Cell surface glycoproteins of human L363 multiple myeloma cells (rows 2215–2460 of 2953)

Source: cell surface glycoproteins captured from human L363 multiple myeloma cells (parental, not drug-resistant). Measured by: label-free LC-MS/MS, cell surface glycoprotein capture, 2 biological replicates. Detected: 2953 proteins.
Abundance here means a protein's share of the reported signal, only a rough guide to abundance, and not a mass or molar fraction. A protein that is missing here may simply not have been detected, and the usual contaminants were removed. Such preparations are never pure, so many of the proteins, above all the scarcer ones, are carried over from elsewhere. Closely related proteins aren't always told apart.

2215. Thioredoxin domain-containing protein 11 (TXNDC11) [Q6PKC3] [14 ppm, found in 1 of 2, annotated in: endoplasmic reticulum]
2216. Mitochondrial pyruvate carrier 2 (MPC2) [O95563] [14 ppm, annotated in: mitochondrion]
2217. Clustered mitochondria protein homolog (CLUH) [O75153] [14 ppm, annotated in: cytoplasm and cytoplasmic granule]
2218. Syntaxin-binding protein 2 (STXBP2) [Q15833] [14 ppm]
2219. Ribonucleases P/MRP protein subunit POP1 (POP1) [Q99575] [14 ppm, annotated in: nucleus and nucleolus]
2220. SWI/SNF-related matrix-associated actin-dependent regulator of chromatin subfamily A containing DEAD/H box 1 (SMARCAD1) [Q9H4L7] [14 ppm, annotated in: nucleus and chromosome]
2221. Beta-2-syntrophin (SNTB2) [Q13425] [14 ppm, annotated in: membrane and cytoplasmic vesicle]
2222. Zinc finger CCHC domain-containing protein 8 (ZCCHC8) [Q6NZY4] [14 ppm, annotated in: nucleus and nucleoplasm]
2223. Small ribosomal subunit protein mS26 (MRPS26) [Q9BYN8] [14 ppm, annotated in: mitochondrion]
2224. Metal cation symporter ZIP8 (SLC39A8) [Q9C0K1] [14 ppm, annotated in: cell membrane and lysosome]
2225. AT-rich interactive domain-containing protein 2 (ARID2) [Q68CP9] [14 ppm, annotated in: nucleus]
2226. 60S ribosome subunit biogenesis protein NIP7 homolog (NIP7) [Q9Y221] [14 ppm, annotated in: nucleus and nucleolus]
2227. Integrator complex subunit 5 (INTS5) [Q6P9B9] [14 ppm, annotated in: nucleus and cytoplasm]
2228. Protein FAM171B (FAM171B) [Q6P995] [14 ppm, annotated in: cytoplasmic granule and membrane]
2229. SUMO-conjugating enzyme UBC9 (UBE2I) [P63279] [14 ppm, found in 1 of 2, annotated in: nucleus and cytoplasm]
2230. Heparan-alpha-glucosaminide N-acetyltransferase (HGSNAT) [Q68CP4] [14 ppm, annotated in: lysosome]
2231. Ras-related protein Rab-9A (RAB9A) [P51151] [14 ppm, annotated in: cell membrane and endoplasmic reticulum]
2232. Exocyst complex component 6 (EXOC6) [Q8TAG9] [14 ppm, annotated in: cytoplasm and perinuclear region]
2233. Proton-coupled folate transporter (SLC46A1) [Q96NT5] [14 ppm, annotated in: cell membrane and apical cell membrane]
2234. Sorting nexin-6 (SNX6) [Q9UNH7] [14 ppm, annotated in: early endosome and early endosome membrane]
2235. ATP synthase F(0) complex subunit 8 (MT-ATP8) [P03928] [14 ppm, annotated in: mitochondrion]
2236. Ras-related protein Rab-8B (RAB8B) [Q92930] [14 ppm, annotated in: cell membrane and cytoplasmic vesicle]
2237. Condensin-2 complex subunit D3 (NCAPD3) [P42695] [13 ppm, annotated in: nucleus]
2238. FAS-associated factor 1 (FAF1) [Q9UNN5] [13 ppm, annotated in: nucleus]
2239. Interferon gamma receptor 1 (IFNGR1) [P15260] [13 ppm, found in 1 of 2, annotated in: cell membrane]
2240. Amidophosphoribosyltransferase (PPAT) [Q06203] [13 ppm]
2241. Dedicator of cytokinesis protein 8 (DOCK8) [Q8NF50] [13 ppm, annotated in: cytoplasm and cell membrane]
2242. Xaa-Pro aminopeptidase 1 (XPNPEP1) [Q9NQW7] [13 ppm, annotated in: cytoplasm and cytosol]
2243. Serine/threonine-protein kinase 4 (STK4) [Q13043] [13 ppm, annotated in: cytoplasm and nucleus]
2244. Solute carrier family 12 member 4 (SLC12A4) [Q9UP95] [13 ppm, annotated in: cell membrane]
2245. Actin-related protein 2/3 complex subunit 3 (ARPC3) [O15145] [13 ppm, annotated in: cytoplasm and cytoskeleton]
2246. Neurogenic locus notch homolog protein 1 (NOTCH1) [P46531] [13 ppm, annotated in: cell membrane and late endosome membrane]
2247. Kinesin-like protein KIF21A (KIF21A) [Q7Z4S6] [13 ppm, annotated in: cytoplasm and cytoskeleton]
2248. Periodic tryptophan protein 2 homolog (PWP2) [Q15269] [13 ppm, annotated in: nucleus and nucleolus]
2249. pre-rRNA 2'-O-ribose RNA methyltransferase FTSJ3 (FTSJ3) [Q8IY81] [13 ppm, annotated in: nucleus and nucleolus]
2250. Zinc-regulated GTPase metalloprotein activator 1B (ZNG1B/ZNG1A/ZNG1E/…) [Q8IUF1] [13 ppm, found in 1 of 2, annotated in: nucleus]
2251. Multifunctional methyltransferase subunit TRM112-like protein (TRMT112) [Q9UI30] [13 ppm, annotated in: nucleus and nucleoplasm]
2252. LIM domain-containing protein 1 (LIMD1) [Q9UGP4] [13 ppm, annotated in: cytoplasm and nucleus]
2253. Serine/threonine-protein kinase 10 (STK10) [O94804] [13 ppm, annotated in: cell membrane]
2254. 2',5'-phosphodiesterase 12 (PDE12) [Q6L8Q7] [13 ppm, annotated in: mitochondrion]
2255. Ubiquitin carboxyl-terminal hydrolase 24 (USP24) [Q9UPU5] [13 ppm]
2256. Solute carrier family 25 member 32 (SLC25A32) [Q9H2D1] [13 ppm, annotated in: mitochondrion]
2257. Splicing factor 3B subunit 4 (SF3B4) [Q15427] [13 ppm, annotated in: nucleus]
2258. Mitochondrial import inner membrane translocase subunit Tim23 (TIMM23/TIMM23B) [O14925] [13 ppm, found in 1 of 2, annotated in: mitochondrion]
2259. Methylosome subunit pICln (CLNS1A) [P54105] [13 ppm, annotated in: cytoplasm and cytosol]
2260. Splicing factor, suppressor of white-apricot homolog (SFSWAP) [Q12872] [13 ppm, annotated in: nucleus]
2261. Nucleolar protein 14 (NOP14) [P78316] [13 ppm, annotated in: nucleus and nucleolus]
2262. Bromodomain adjacent to zinc finger domain protein 1A (BAZ1A) [Q9NRL2] [13 ppm, annotated in: nucleus]
2263. Alpha-(1,6)-fucosyltransferase (FUT8) [Q9BYC5] [13 ppm, annotated in: Golgi]
2264. Regulatory-associated protein of mTOR (RPTOR) [Q8N122] [13 ppm, annotated in: lysosome and cytoplasm]
2265. Chromodomain-helicase-DNA-binding protein 8 (CHD8) [Q9HCK8] [13 ppm, annotated in: nucleus]
2266. Ufm1-specific protease 2 (UFSP2) [Q9NUQ7] [13 ppm, annotated in: endoplasmic reticulum and cytoplasm]
2267. Divergent protein kinase domain 2A (DIPK2A) [Q8NDZ4] [13 ppm, annotated in: cytoplasmic vesicle and copi-coated vesicle]
2268. Chromosome transmission fidelity protein 18 homolog (CHTF18) [Q8WVB6] [13 ppm, annotated in: nucleus]
2269. Mechanosensitive cation channel TMEM63B (TMEM63B) [Q5T3F8] [13 ppm, annotated in: cell membrane and endoplasmic reticulum]
2270. RAD50-interacting protein 1 (RINT1) [Q6NUQ1] [13 ppm, found in 1 of 2, annotated in: cytoplasm and endoplasmic reticulum]
2271. Nascent polypeptide-associated complex subunit alpha (NACA) [Q13765] [13 ppm, annotated in: cytoplasm and nucleus]
2272. eEF1A lysine and N-terminal methyltransferase (METTL13) [Q8N6R0] [13 ppm, annotated in: cytoplasm and nucleus]
2273. Cullin-4B (CUL4B) [Q13620] [13 ppm, annotated in: cytoplasm and nucleus]
2274. Integrator complex subunit 2 (INTS2) [Q9H0H0] [13 ppm, annotated in: nucleus and cytoplasm]
2275. Double-stranded RNA-binding protein Staufen homolog 2 (STAU2) [Q9NUL3] [13 ppm, annotated in: cytoplasm and nucleus]
2276. Ribonucleoside-diphosphate reductase subunit M2 (RRM2) [P31350] [13 ppm, annotated in: cytoplasm and nucleus]
2277. Retinitis pigmentosa 9 protein (RP9) [Q8TA86] [13 ppm, annotated in: nucleus]
2278. Gamma-secretase subunit APH-1A (APH1A) [Q96BI3] [13 ppm, annotated in: endoplasmic reticulum and Golgi]
2279. Membrane protein FAM174A (FAM174A) [Q8TBP5] [13 ppm, annotated in: membrane]
2280. RNA-binding protein with serine-rich domain 1 (RNPS1) [Q15287] [13 ppm, annotated in: nucleus and cytoplasm]
2281. Protein CIP2A (CIP2A) [Q8TCG1] [13 ppm, annotated in: cytoplasm and chromosome]
2282. Transmembrane protein 87A (TMEM87A) [Q8NBN3] [13 ppm, annotated in: cell membrane and Golgi]
2283. Arf-GAP with coiled-coil, ANK repeat and PH domain-containing protein 2 (ACAP2) [Q15057] [13 ppm, annotated in: cell membrane and endosome membrane]
2284. Conserved oligomeric Golgi complex subunit 2 (COG2) [Q14746] [13 ppm, annotated in: Golgi]
2285. Fanconi anemia group D2 protein (FANCD2) [Q9BXW9] [13 ppm, annotated in: nucleus]
2286. Nardilysin (NRDC) [O43847] [13 ppm, annotated in: mitochondrion and cell projection]
2287. Transcription elongation factor SPT6 (SUPT6H) [Q7KZ85] [12 ppm, annotated in: nucleus]
2288. Agrin (AGRN) [O00468] [12 ppm, found in 1 of 2, annotated in: secreted and extracellular space]
2289. ATPase family gene 2 protein homolog A (AFG2A) [Q8NB90] [12 ppm, annotated in: cytoplasm and mitochondrion]
2290. Dyslexia-associated protein KIAA0319-like protein (KIAA0319L) [Q8IZA0] [12 ppm, annotated in: cytoplasmic granule membrane and Golgi]
2291. Peptidyl-prolyl cis-trans isomerase H (PPIH) [O43447] [12 ppm, annotated in: nucleus and cytoplasm]
2292. SHC-transforming protein 1 (SHC1) [P29353] [12 ppm, annotated in: cytoplasm and cell junction]
2293. Small ribosomal subunit protein mS23 (MRPS23) [Q9Y3D9] [12 ppm, annotated in: mitochondrion]
2294. Bromodomain-containing protein 2 (BRD2) [P25440] [12 ppm, annotated in: nucleus and chromosome]
2295. Armadillo repeat-containing X-linked protein 3 (ARMCX3) [Q9UH62] [12 ppm, annotated in: mitochondrion and cytoplasm]
2296. Ubiquitin carboxyl-terminal hydrolase 36 (USP36) [Q9P275] [12 ppm, annotated in: nucleus and nucleolus]
2297. Transcriptional repressor p66-alpha (GATAD2A) [Q86YP4] [12 ppm, annotated in: nucleus and chromosome]
2298. Disintegrin and metalloproteinase domain-containing protein 23 (ADAM23) [O75077] [12 ppm, found in 1 of 2, annotated in: cell membrane and secreted]
2299. Derlin-2 (DERL2) [Q9GZP9] [12 ppm, annotated in: endoplasmic reticulum]
2300. Tubulin-specific chaperone D (TBCD) [Q9BTW9] [12 ppm, annotated in: cell junction and tight junction]
2301. WD repeat-containing protein 26 (WDR26) [Q9H7D7] [12 ppm, annotated in: cytoplasm and nucleus]
2302. Ribosome production factor 2 homolog (RPF2) [Q9H7B2] [12 ppm, annotated in: nucleus and nucleolus]
2303. Protein PALS2 (PALS2) [Q9NZW5] [12 ppm, annotated in: membrane]
2304. Phospholipid-transporting ATPase ID (ATP8B2) [P98198] [12 ppm, annotated in: cell membrane and endoplasmic reticulum]
2305. V-type proton ATPase subunit B, brain isoform (ATP6V1B2) [P21281] [12 ppm, annotated in: apical cell membrane and melanosome]
2306. Histone deacetylase 2 (HDAC2) [Q92769] [12 ppm, annotated in: nucleus and cytoplasm]
2307. Chondroitin sulfate synthase 1 (CHSY1) [Q86X52] [12 ppm, annotated in: Golgi and secreted]
2308. Alpha-actinin-1 (ACTN1) [P12814] [12 ppm, annotated in: cytoplasm and cytoskeleton]
2309. Very long chain fatty acid elongase 5 (ELOVL5) [Q9NYP7] [12 ppm, annotated in: endoplasmic reticulum and cell projection]
2310. Serine/threonine-protein kinase TAO3 (TAOK3) [Q9H2K8] [12 ppm, annotated in: cytoplasm and cell membrane]
2311. Inositol 1,4,5-trisphosphate receptor-interacting protein (ITPRIP) [Q8IWB1] [12 ppm, annotated in: cell membrane and nucleus]
2312. Protein FRG1 (FRG1) [Q14331] [12 ppm, annotated in: nucleus and cajal body]
2313. Trafficking protein particle complex subunit 8 (TRAPPC8) [Q9Y2L5] [12 ppm, annotated in: Golgi]
2314. tRNA (guanine(27)-N(2))-dimethyltransferase (TRMT1L) [Q7Z2T5] [12 ppm, annotated in: nucleus and nucleolus]
2315. Ras-related protein Rab-39A (RAB39A) [Q14964] [12 ppm, found in 1 of 2, annotated in: cell membrane and cytoplasmic vesicle]
2316. Proteasome subunit beta type-2 (PSMB2) [P49721] [12 ppm, annotated in: cytoplasm and nucleus]
2317. Chromodomain-helicase-DNA-binding protein 1-like (CHD1L) [Q86WJ1] [12 ppm, annotated in: nucleus and chromosome]
2318. Calpain small subunit 1 (CAPNS1) [P04632] [12 ppm, annotated in: cytoplasm and cell membrane]
2319. (3R)-3-hydroxyacyl-CoA dehydrogenase (HSD17B8) [Q92506] [12 ppm, annotated in: mitochondrion]
2320. Phosphatidylinositol 4-phosphate 5-kinase type-1 alpha (PIP5K1A) [Q99755] [12 ppm, annotated in: cell membrane and cytoplasm]
2321. Ras-related protein Rab-24 (RAB24) [Q969Q5] [12 ppm, annotated in: cytoplasm and cytosol]
2322. Large ribosomal subunit protein mL63 (MRPL57) [Q9BQC6] [12 ppm, annotated in: mitochondrion]
2323. Heat shock 70 kDa protein 14 (HSPA14) [Q0VDF9] [12 ppm, annotated in: cytoplasm and cytosol]
2324. Protein FAM162A (FAM162A) [Q96A26] [12 ppm, annotated in: mitochondrion]
2325. Sorting nexin-27 (SNX27) [Q96L92] [12 ppm, annotated in: early endosome membrane and cytoplasm]
2326. Glutamate carboxypeptidase 2 (FOLH1/FOLH1B) [Q04609] [12 ppm, annotated in: cell membrane and cytoplasm]
2327. Serine/arginine-rich splicing factor 8 (SRSF8/SRSF2) [Q9BRL6] [12 ppm, annotated in: nucleus]
2328. Proteasome activator complex subunit 3 (PSME3) [P61289] [12 ppm, annotated in: nucleus and cytoplasm]
2329. Pseudouridylate synthase 7 homolog (PUS7) [Q96PZ0] [12 ppm, annotated in: nucleus]
2330. Integrator complex subunit 11 (INTS11) [Q5TA45] [12 ppm, annotated in: nucleus and cytoplasm]
2331. RNA 3'-terminal phosphate cyclase (RTCA) [O00442] [12 ppm, annotated in: nucleus and nucleoplasm]
2332. Methylsterol monooxygenase 1 (MSMO1) [Q15800] [12 ppm, annotated in: endoplasmic reticulum]
2333. Parafibromin (CDC73) [Q6P1J9] [12 ppm, annotated in: nucleus]
2334. Ephrin type-A receptor 6 (EPHA6) [Q9UF33] [11 ppm, found in 1 of 2, annotated in: membrane]
2335. Evolutionarily conserved signaling intermediate in Toll pathway, mitochondrial (ECSIT) [Q9BQ95] [11 ppm, annotated in: cytoplasm and nucleus]
2336. Dymeclin (DYM) [Q7RTS9] [11 ppm, annotated in: cytoplasm and Golgi]
2337. RNA-binding motif protein, X-linked 2 (RBMX2) [Q9Y388] [11 ppm, annotated in: nucleus]
2338. Chromosome-associated kinesin KIF4A (KIF4A/KIF4B) [O95239] [11 ppm, annotated in: nucleus and cytoplasm]
2339. Lysosomal protective protein (CTSA) [P10619] [11 ppm, annotated in: lysosome]
2340. Annexin A5 (ANXA5) [P08758] [11 ppm]
2341. Rho GTPase-activating protein 17 (ARHGAP17) [Q68EM7] [11 ppm, annotated in: membrane and cytoplasm]
2342. COP9 signalosome complex subunit 3 (COPS3) [Q9UNS2] [11 ppm, annotated in: cytoplasm and nucleus]
2343. Tubulin alpha-1A chain (TUBA1A) [Q71U36] [11 ppm, found in 1 of 2, annotated in: cytoplasm and cytoskeleton]
2344. Sarcoplasmic/endoplasmic reticulum calcium ATPase 3 (ATP2A3) [Q93084] [11 ppm, annotated in: nucleus and endoplasmic reticulum]
2345. Hematopoietic lineage cell-specific protein (HCLS1) [P14317] [11 ppm, annotated in: membrane and cytoplasm]
2346. Phosphoacetylglucosamine mutase (PGM3) [O95394] [11 ppm]
2347. Plasma alpha-L-fucosidase (FUCA2) [Q9BTY2] [11 ppm, annotated in: secreted]
2348. Carbohydrate sulfotransferase 12 (CHST12) [Q9NRB3] [11 ppm, annotated in: Golgi]
2349. Conserved oligomeric Golgi complex subunit 3 (COG3) [Q96JB2] [11 ppm, annotated in: Golgi]
2350. ATP-dependent RNA helicase SUPV3L1, mitochondrial (SUPV3L1) [Q8IYB8] [11 ppm, annotated in: nucleus and mitochondrion]
2351. S-adenosyl-L-methionine-dependent tRNA 4-demethylwyosine synthase TYW1 (TYW1) [Q9NV66] [11 ppm]
2352. 3'-5' RNA helicase YTHDC2 (YTHDC2) [Q9H6S0] [11 ppm, annotated in: cytoplasm and perinuclear region]
2353. Eukaryotic translation initiation factor 4B (EIF4B) [P23588] [11 ppm]
2354. Cyclin-dependent kinase 9 (CDK9) [P50750] [11 ppm, annotated in: nucleus and cytoplasm]
2355. Eukaryotic translation initiation factor 3 subunit M (EIF3M) [Q7L2H7] [11 ppm, found in 1 of 2, annotated in: cytoplasm]
2356. GDP-Man:Man(3)GlcNAc(2)-PP-Dol alpha-1,2-mannosyltransferase (ALG11) [Q2TAA5] [11 ppm, annotated in: endoplasmic reticulum]
2357. Putative GTP-binding protein 6 (GTPBP6) [O43824] [11 ppm]
2358. MAP7 domain-containing protein 1 (MAP7D1) [Q3KQU3] [11 ppm, annotated in: cytoplasm and cytoskeleton]
2359. 60S ribosomal export protein NMD3 (NMD3) [Q96D46] [11 ppm, annotated in: cytoplasm and nucleus]
2360. Myeloid leukemia factor 2 (MLF2) [Q15773] [11 ppm, annotated in: cytoplasm and nucleus]
2361. Nucleolysin TIAR (TIAL1) [Q01085] [11 ppm, annotated in: nucleus and cytoplasm]
2362. Tyrosine-protein kinase Mer (MERTK) [Q12866] [11 ppm, annotated in: cell membrane]
2363. Protein THEM6 (THEM6) [Q8WUY1] [11 ppm, annotated in: secreted]
2364. Acyl-CoA dehydrogenase family member 10 (ACAD10) [Q6JQN1] [11 ppm]
2365. HEAT repeat-containing protein 5B (HEATR5B) [Q9P2D3] [11 ppm, annotated in: cytoplasm and perinuclear region]
2366. Inactive tyrosine-protein kinase transmembrane receptor ROR1 (ROR1) [Q01973] [11 ppm, annotated in: membrane and cell projection]
2367. Junctional sarcoplasmic reticulum protein 1 (JSRP1) [Q96MG2] [11 ppm, annotated in: sarcoplasmic reticulum membrane and endoplasmic reticulum]
2368. Arf-GAP with coiled-coil, ANK repeat and PH domain-containing protein 1 (ACAP1) [Q15027] [11 ppm, annotated in: recycling endosome membrane]
2369. Serine/threonine-protein kinase ATR (ATR) [Q13535] [11 ppm, annotated in: nucleus and chromosome]
2370. CDGSH iron-sulfur domain-containing protein 1 (CISD1) [Q9NZ45] [11 ppm, found in 1 of 2, annotated in: mitochondrion]
2371. ATP-dependent RNA helicase DDX42 (DDX42) [Q86XP3] [11 ppm, annotated in: cytoplasm and nucleus]
2372. Ribosomal RNA small subunit methyltransferase NEP1 (EMG1) [Q92979] [11 ppm, annotated in: nucleus and nucleolus]
2373. Polyadenylate-binding protein 2 (PABPN1) [Q86U42] [11 ppm, annotated in: nucleus and cytoplasm]
2374. Conserved oligomeric Golgi complex subunit 5 (COG5) [Q9UP83] [11 ppm, annotated in: cytoplasm and cytosol]
2375. Macrophage migration inhibitory factor (MIF) [P14174] [11 ppm, found in 1 of 2, annotated in: secreted and cytoplasm]
2376. Sentrin-specific protease 1 (SENP1) [Q9P0U3] [11 ppm, annotated in: nucleus and cytoplasm]
2377. BOS complex subunit TMEM147 (TMEM147) [Q9BVK8] [11 ppm, annotated in: endoplasmic reticulum and nucleus]
2378. GPI-anchor transamidase component PIGU (PIGU) [Q9H490] [11 ppm, annotated in: endoplasmic reticulum]
2379. SWI/SNF-related matrix-associated actin-dependent regulator of chromatin subfamily E member 1 (SMARCE1) [Q969G3] [11 ppm, found in 1 of 2, annotated in: nucleus]
2380. TATA-binding protein-associated factor 172 (BTAF1) [O14981] [11 ppm, annotated in: nucleus]
2381. Zinc finger CCCH domain-containing protein 14 (ZC3H14) [Q6PJT7] [11 ppm, found in 1 of 2, annotated in: nucleus and cytoplasm]
2382. Pre-mRNA-splicing factor SPF27 (BCAS2) [O75934] [11 ppm, annotated in: nucleus and nucleolus]
2383. Exostosin-2 (EXT2) [Q93063] [11 ppm, annotated in: Golgi and endoplasmic reticulum]
2384. Toll-interacting protein (TOLLIP) [Q9H0E2] [11 ppm, annotated in: cytoplasm and endosome]
2385. Transcription factor p65 (RELA) [Q04206] [11 ppm, annotated in: nucleus and cytoplasm]
2386. Phosphatidate cytidylyltransferase 2 (CDS2) [O95674] [11 ppm, found in 1 of 2, annotated in: endoplasmic reticulum]
2387. Ribosome quality control complex subunit NEMF (NEMF) [O60524] [11 ppm, annotated in: cytoplasm and cytosol]
2388. Phosphopentomutase (PGM2) [Q96G03] [11 ppm, found in 1 of 2, annotated in: cytoplasm and cytosol]
2389. MHC class I polypeptide-related sequence A (MICA) [Q29983] [11 ppm, found in 1 of 2, annotated in: cell membrane and cytoplasm]
2390. Zinc finger protein 574 (ZNF574) [Q6ZN55] [11 ppm, found in 1 of 2, annotated in: nucleus]
2391. Centromere protein V (CENPV) [Q7Z7K6] [11 ppm, annotated in: chromosome and centromere]
2392. Sec1 family domain-containing protein 2 (SCFD2) [Q8WU76] [11 ppm]
2393. Inhibitor of nuclear factor kappa-B kinase subunit beta (IKBKB) [O14920] [11 ppm, annotated in: cytoplasm and nucleus]
2394. THAP domain-containing protein 11 (THAP11) [Q96EK4] [11 ppm, annotated in: nucleus and cytoplasm]
2395. Ubiquitin thioesterase otulin (OTULIN) [Q96BN8] [10 ppm, found in 1 of 2, annotated in: cytoplasm]
2396. S-phase kinase-associated protein 1 (SKP1) [P63208] [10 ppm]
2397. U4/U6 small nuclear ribonucleoprotein Prp3 (PRPF3) [O43395] [10 ppm, annotated in: nucleus]
2398. E3 ubiquitin-protein ligase KCMF1 (KCMF1) [Q9P0J7] [10 ppm, annotated in: cytoplasm and late endosome]
2399. Small ribosomal subunit protein uS3m (MRPS24) [Q96EL2] [10 ppm, found in 1 of 2, annotated in: mitochondrion]
2400. MKI67 FHA domain-interacting nucleolar phosphoprotein (NIFK) [Q9BYG3] [10 ppm, annotated in: nucleus and nucleolus]
2401. C-myc promoter-binding protein (DENND4A) [Q7Z401] [10 ppm, annotated in: nucleus]
2402. Coilin (COIL) [P38432] [10 ppm, annotated in: nucleus and cajal body]
2403. Eukaryotic translation initiation factor 5 (EIF5) [P55010] [10 ppm, annotated in: cytoplasm]
2404. Ribonucleoside-diphosphate reductase large subunit (RRM1) [P23921] [10 ppm, annotated in: cytoplasm]
2405. Protein transport protein Sec24B (SEC24B) [O95487] [10 ppm, annotated in: cytoplasmic vesicle and copii-coated vesicle membrane]
2406. Protein LSM12 (LSM12) [Q3MHD2] [10 ppm, found in 1 of 2, annotated in: cytoplasm]
2407. E3 ubiquitin-protein ligase listerin (LTN1) [O94822] [10 ppm, annotated in: cytoplasm and cytosol]
2408. La-related protein 4 (LARP4) [Q71RC2] [10 ppm, annotated in: cytoplasm and stress granule]
2409. Protein SDA1 homolog (SDAD1) [Q9NVU7] [10 ppm, found in 1 of 2, annotated in: nucleus and nucleolus]
2410. Rab GTPase-activating protein 1-like (RABGAP1L) [Q5R372] [10 ppm, annotated in: cytoplasmic vesicle and early endosome]
2411. Tumor necrosis factor receptor superfamily member 10B (TNFRSF10B) [O14763] [10 ppm, annotated in: membrane]
2412. Huntingtin (HTT) [P42858] [10 ppm, annotated in: cytoplasm and nucleus]
2413. Oxaloacetate tautomerase FAHD2A, mitochondrial (FAHD2A/FAHD2B) [Q96GK7] [10 ppm, annotated in: mitochondrion]
2414. Protein phosphatase 1F (PPM1F) [P49593] [10 ppm]
2415. Leucine-rich repeat-containing protein 40 (LRRC40) [Q9H9A6] [10 ppm, found in 1 of 2]
2416. Glucocorticoid receptor (NR3C1) [P04150] [10 ppm, found in 1 of 2, annotated in: cytoplasm and nucleus]
2417. Zinc finger CCCH domain-containing protein 4 (ZC3H4) [Q9UPT8] [10 ppm, annotated in: chromosome]
2418. E3 ubiquitin-protein ligase HECW1 (HECW1) [Q76N89] [10 ppm, annotated in: cytoplasm]
2419. SH2B adapter protein 2 (SH2B2) [O14492] [10 ppm, annotated in: cytoplasm and cell membrane]
2420. Catalase (CAT) [P04040] [10 ppm, annotated in: peroxisome]
2421. F-box-like/WD repeat-containing protein TBL1XR1 (TBL1XR1) [Q9BZK7] [10 ppm, annotated in: nucleus]
2422. Serine/threonine-protein phosphatase 6 regulatory subunit 2 (PPP6R2) [O75170] [9.9 ppm, found in 1 of 2, annotated in: cytoplasm]
2423. Polypyrimidine tract-binding protein 3 (PTBP3) [O95758] [9.9 ppm, found in 1 of 2]
2424. Polycomb protein SUZ12 (SUZ12) [Q15022] [9.9 ppm, annotated in: nucleus]
2425. Ethanolaminephosphotransferase 1 (SELENOI) [Q9C0D9] [9.9 ppm, annotated in: endoplasmic reticulum]
2426. Pyruvate dehydrogenase phosphatase regulatory subunit, mitochondrial (PDPR) [Q8NCN5] [9.9 ppm, annotated in: mitochondrion]
2427. Nuclear envelope integral membrane protein 1 (NEMP1) [O14524] [9.9 ppm, found in 1 of 2, annotated in: nucleus]
2428. H(+)/Cl(-) exchange transporter 3 (CLCN3/CLCN5/CLCN4) [P51790] [9.8 ppm, annotated in: early endosome membrane and late endosome membrane]
2429. Protein transport protein Sec24A (SEC24A) [O95486] [9.8 ppm, annotated in: cytoplasmic vesicle and copii-coated vesicle membrane]
2430. WD repeat-containing protein 3 (WDR3) [Q9UNX4] [9.8 ppm, annotated in: nucleus and nucleolus]
2431. (E3-independent) E2 ubiquitin-conjugating enzyme (UBE2O) [Q9C0C9] [9.8 ppm, annotated in: cytoplasm and nucleus]
2432. Far upstream element-binding protein 3 (FUBP3) [Q96I24] [9.8 ppm, annotated in: nucleus]
2433. Inosine-5'-monophosphate dehydrogenase 1 (IMPDH1) [P20839] [9.8 ppm, annotated in: cytoplasm and nucleus]
2434. FK506-binding protein 15 (FKBP15) [Q5T1M5] [9.8 ppm, annotated in: cytoplasm and cell projection]
2435. Junction plakoglobin (JUP) [P14923] [9.7 ppm, annotated in: cell junction and adherens junction]
2436. Zinc finger protein ZPR1 (ZPR1) [O75312] [9.7 ppm, annotated in: nucleus and nucleolus]
2437. Large ribosomal subunit protein mL45 (MRPL45) [Q9BRJ2] [9.7 ppm, found in 1 of 2, annotated in: mitochondrion]
2438. ER lumen protein-retaining receptor 1 (KDELR1) [P24390] [9.7 ppm, found in 1 of 2, annotated in: Golgi and cytoplasmic vesicle]
2439. Pyridoxal kinase (PDXK) [O00764] [9.7 ppm, annotated in: cytoplasm and cytosol]
2440. Clathrin light chain A (CLTA) [P09496] [9.7 ppm, annotated in: cytoplasmic vesicle membrane and membrane]
2441. Iron-sulfur clusters transporter ABCB7, mitochondrial (ABCB7) [O75027] [9.6 ppm, found in 1 of 2, annotated in: mitochondrion]
2442. Sorting nexin-1 (SNX1) [Q13596] [9.6 ppm, annotated in: endosome membrane and Golgi]
2443. Kinesin-like protein KIFC1 (KIFC1) [Q9BW19] [9.6 ppm, annotated in: nucleus and cytoplasm]
2444. Cyclin-G-associated kinase (GAK) [O14976] [9.6 ppm, annotated in: cytoplasm and perinuclear region]
2445. Scaffold protein ILK (ILK) [Q13418] [9.6 ppm, annotated in: cell junction and focal adhesion]
2446. Importin subunit alpha-7 (KPNA6/KPNA5) [O60684] [9.6 ppm]
2447. Protein transport protein Sec23A (SEC23A) [Q15436] [9.5 ppm, annotated in: cytoplasmic vesicle and copii-coated vesicle membrane]
2448. Apolipoprotein L2 (APOL2) [Q9BQE5] [9.5 ppm, annotated in: cytoplasm]
2449. GTPase Era, mitochondrial (ERAL1) [O75616] [9.5 ppm, found in 1 of 2, annotated in: mitochondrion]
2450. Coiled-coil domain-containing protein 134 (CCDC134) [Q9H6E4] [9.5 ppm, found in 1 of 2, annotated in: endoplasmic reticulum and secreted]
2451. Major facilitator superfamily domain-containing protein 6 (MFSD6) [Q6ZSS7] [9.4 ppm, annotated in: membrane]
2452. Drebrin-like protein (DBNL) [Q9UJU6] [9.4 ppm, annotated in: cytoplasm and cytoskeleton]
2453. Protein TASOR (TASOR) [Q9UK61] [9.4 ppm, annotated in: nucleus and chromosome]
2454. Protein odr-4 homolog (ODR4) [Q5SWX8] [9.4 ppm, found in 1 of 2, annotated in: membrane]
2455. Thimet oligopeptidase (THOP1) [P52888] [9.4 ppm, annotated in: cytoplasm]
2456. Bifunctional methylenetetrahydrofolate dehydrogenase/cyclohydrolase, mitochondrial (MTHFD2) [P13995] [9.4 ppm, found in 1 of 2, annotated in: mitochondrion]
2457. CDK5 regulatory subunit-associated protein 3 (CDK5RAP3) [Q96JB5] [9.4 ppm, annotated in: endoplasmic reticulum and cytoplasm]
2458. Cell division cycle protein 27 homolog (CDC27) [P30260] [9.4 ppm, annotated in: nucleus and cytoplasm]
2459. COMM domain-containing protein 2 (COMMD2) [Q86X83] [9.4 ppm, found in 1 of 2, annotated in: cytoplasm]
2460. Anaphase-promoting complex subunit 1 (ANAPC1) [Q9H1A4] [9.4 ppm]